## Sulfur carrier protein TusA (tusA) in Escherichia coli

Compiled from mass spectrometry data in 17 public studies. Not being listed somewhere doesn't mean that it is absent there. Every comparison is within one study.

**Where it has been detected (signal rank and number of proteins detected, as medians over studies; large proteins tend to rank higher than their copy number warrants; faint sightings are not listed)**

- cultured cells [rank 1100 of 2200 (13 studies, middle half 840 to 1200)]
- cultured cells (Escherichia coli with Escherichia virus T7) [rank 1400 of 2700 (1 study)]

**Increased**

- exponential phase vs lag phase [Escherichia coli K-12 DH5α cells grown in M9LB medium]: 1.4x (n=3)
- mnmA deletion vs wild type [Escherichia coli BW25113 cells grown anaerobically in LB with nitrate]: 1.6x (n=3)
- corramycin (0.125x MIC) vs DMSO [Escherichia coli ATCC 25922 cells grown in LB to early stationary phase]: 2.2x (n=4)

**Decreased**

- tusA deletion vs wild type [Escherichia coli BW25113 cells grown anaerobically in LB with nitrate]: quantified only in wild type (n=3)